Chaetomium thermophilum Putative ER to golgi transport protein (CTHT_0073050)

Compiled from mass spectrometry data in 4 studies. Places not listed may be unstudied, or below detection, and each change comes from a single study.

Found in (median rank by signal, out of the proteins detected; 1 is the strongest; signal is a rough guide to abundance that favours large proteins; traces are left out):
cultured cells: rank 1400 of 5000 (1 study)
mycelium: rank 2200 of 3700 (1 study)

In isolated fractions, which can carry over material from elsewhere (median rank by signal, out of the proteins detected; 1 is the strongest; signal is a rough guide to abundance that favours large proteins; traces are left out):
cultured cells, high-molecular-weight SEC fractions: rank 470 of 3000 (1 study)

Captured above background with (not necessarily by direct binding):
SND3-TwinStrep/CCDC47-FLAG pull-down vs wild-type control pull-down, in anti-FLAG pull-downs from Chaetomium thermophilum membranes: quantified only in SND3/CCDC47 IP (n=4)
SND3-TwinStrep/CCDC47-FLAG pull-down vs wild-type control pull-down, both in the ribosome-pellet fraction, in ribosome-pellet fraction of anti-FLAG pull-downs from Chaetomium thermophilum membranes: quantified only in SND3/CCDC47 pellet (n=4)